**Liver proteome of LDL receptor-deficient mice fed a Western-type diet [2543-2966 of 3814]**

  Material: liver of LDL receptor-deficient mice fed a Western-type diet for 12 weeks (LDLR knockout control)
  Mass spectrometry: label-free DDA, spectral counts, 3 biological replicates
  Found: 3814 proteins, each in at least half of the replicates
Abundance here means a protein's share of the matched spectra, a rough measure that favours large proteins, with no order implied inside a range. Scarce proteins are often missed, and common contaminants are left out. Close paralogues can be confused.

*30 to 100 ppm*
  Abcb10
  Abracl
  Acbd3
  Acot7
  Acsl3
  Actbl2
  Actl6b
  Adam23
  Ado
  Adss1
  Afmid
  Agk
  Agrn
  Ampd2
  Anp32b
  Aoc1
  Aoc3
  Arhgef6
  Arid1a
  Arl2
  Art3
  Aspscr1
  Atp6v1c1
  Bckdk
  Bclaf1
  Bdh2
  Bin1
  Bmp15
  Bola3
  Bop1
  Bpifa2
  Brd4
  Btbd17
  Btf3l4
  Bzw1
  C2cd2l
  Ca8
  Cabs1
  Cacybp
  Camk2g
  Carhsp1
  Cars2
  Casq2
  Ccar2
  Ccdc80
  Cd9
  Ceacam5
  Cel
  Cep170
  Chchd2
  Chek1
  Cherp
  Chmp5
  Cisd2
  Clca1
  Clca3a1
  Clgn
  Clpb
  Cmpk2
  Cmtr1
  Cnot3
  Cnpy3
  Cnrip1
  Col2a1
  Col6a6
  Cops6
  Coq5
  Cpe
  Cpne1
  Cpsf2
  Cpsf6
  Crip1
  Crybg3
  Csk
  Csnk1d
  Cstb
  Ctcf
  Ctnnbl1
  Ctrb1
  Cul3
  Cuzd1
  Cwc22
  Cybc1
  Cyria
  Dap3
  Dbil5
  Ddrgk1
  Ddx6
  Defa1/Defa23/Defa17
  Dek
  Denr
  Dlgap2
  Dmac2l
  Dmd
  Dnajc15
  Dnajc8
  Dpy30
  Drg1
  Dsg2
  Dync1i2
  Ebp
  Eef1e1
  Elovl2
  Enpp2
  Entpd2
  Epcam
  Eps15
  Ergic1
  Erlin2
  Ern1
  Etfrf1
  Etnppl
  Exosc10
  Exosc6
  F7
  Fam151a
  Fam210a
  Fam83g
  Fbln5
  Fbln7
  Fbxo21
  Fcn1
  Fgl2
  Fmod
  G6pc2
  Gad2
  Gak
  Gdpd1
  Gfap
  Ggact
  Ghitm
  Git2
  Gja1
  Gkn1
  Glyr1
  Gm2a
  Gnl1
  Gnpda1
  Gnpda2
  Golga5
  Golm1
  Gp5
  Gpc1
  Gprin1
  Grcc10
  Gria1
  Grm4
  Gsdmd
  Gsta1
  Gstm5
  Gtpbp1
  Guk1
  Gzmf
  H1-5
  H2-D1
  H2bc21
  Hbb-bh1
  Hccs
  Heatr5b
  Hepacam
  Hexim1
  Higd2a
  Hip1r
  Hm13
  Hmgn5
  Hp1bp3
  Hpcal1
  Hsd17b6
  Hspa1l
  Htt
  Hyi
  Ift172
  Ift22
  IGHE
  Iglc2
  Ilf3
  Ilvbl
  Impdh1
  Ipo11
  Isca2
  Jpt2
  Kalrn
  Khdrbs1
  Kif20b
  Kntc1
  Lama1
  Lama2
  Ldah
  Ldlr
  Letmd1
  Lias
  Lin7c
  Lnpep
  Loxl1
  Lpgat1
  Lpin2
  Lrba
  Lrrfip1
  Lsm14b
  Lsr
  Luc7l3
  M6pr
  Man2c1
  Map1lc3a
  Map4k4
  Mapre2
  Mat2b
  Matn1
  Mb
  Mbd2
  Mboat7
  Mcee
  Mcm2
  Mcm3
  Mcm6
  Mep1a
  Micu1
  Mindy1
  Misp
  Mmab
  Mme
  Mmrn2
  Mog
  Mon2
  Mov10
  Mov10l1
  Mprip
  Mpv17
  Mrpl13
  Mrpl17
  Mrpl2
  Mrpl21
  Mrpl22
  Mrpl41
  Mrpl44
  Mrpl53
  Mrps16
  Mrps17
  Mrps28
  Mthfd2
  Mylk
  Myo1a
  Myom1
  Nags
  Nbea
  Ncam2
  Nccrp1
  Ndufa3
  Ndufaf3
  Ndufb1
  Ndufb2
  Nedd8
  Nhlrc3
  Nol3
  Nopchap1
  Notch2
  Npepl1
  Nrdc
  Nt5m
  Nub1
  Nucks1
  Nup98
  Nutf2
  Odf2
  Ogn
  Osbpl1a
  Osbpl8
  Oxnad1
  Oxr1
  P01801 (Ig heavy chain V-III region J606)
  P4ha1
  P4ha2
  Pacsin2
  Pakap
  Paox
  Parp1
  Pbxip1
  Pcna
  Pcsk9
  Pctp
  Pdap1
  Pde1b
  Pdp1
  Pelp1
  Pex13
  Pex26
  Pex5
  Pgap1
  Pgm5
  Phf24
  Phgdh
  Pigt
  Pik3r1
  Plcb1
  Plin1
  Plod3
  Plp1
  Pls1
  Plvap
  Pnn
  Pnpla8
  Ppm1b
  Ppp1r11
  Ppp1r1a
  Ppp4r1
  Ppp4r2
  Prap1
  Prkcb
  Prl2c5
  Pros1
  Prpsap2
  Prrc2a
  Psmb10
  Psmb8
  Psph
  Ptbp3
  Ptgr1
  Ptgs1
  Ptprz1
  Pxmp2
  Pxmp4
  Q9D7E4 (UPF0449 protein C19orf25 homolog)
  Rab24
  Rab5a
  Rab8b
  Rai14
  Ranbp3
  Rdh14
  Reg3g
  Rer1
  Rnps1
  Rpl36
  Rrm1
  Rsl1d1
  Rufy1
  Saa2
  Sae1
  Scly
  Scrn1
  Scyl2
  Sdr39u1
  Selenof
  Sell
  Septin10
  Serhl
  Sgk2
  Sh3gl1
  Shisa7
  Skic8
  Slc25a29
  Slc25a51
  Slc67a1
  Slc8a1
  Smc2
  Smdt1
  Snap23
  Snca
  Snx1
  Snx6
  Sorbs2
  Spp1
  Srpra
  Srrm1
  Srsf6/Srsf4
  St6gal1
  Stau1
  Stk24
  Strn
  Strn4
  Stt3b
  Stxbp5l
  Sun2
  Supt16h
  Synpo
  Syt1
  Tank
  Tbc1d21
  Tbc1d9b
  Tbcb
  Tcerg1
  Tgoln1/Tgoln2
  Thbd
  Tigar
  Timm17b
  Timm23
  Timm8b
  Tm9sf4
  Tmem120a
  Tmem163
  Tmem165
  Tmem205
  Tmem65
  Tomm20
  Tomm34
  Tp53bp1
  Tppp3
  Tram1
  Trim2
  Trnt1
  Tuba1a
  Txndc17
  Txnrd2
  U2surp
  Ube4b
  Ubr2
  Uchl3
  Uchl5
  Ucp3
  Ufd1
  Ufm1
  Upb1
  Urad
  Uros
  Usp19
  Usp24
  Vamp1
  Vamp8
  Vasn
  Vasp
  Vipas39
  Wdr33
  Wwc2
  Zar1
  Zbed3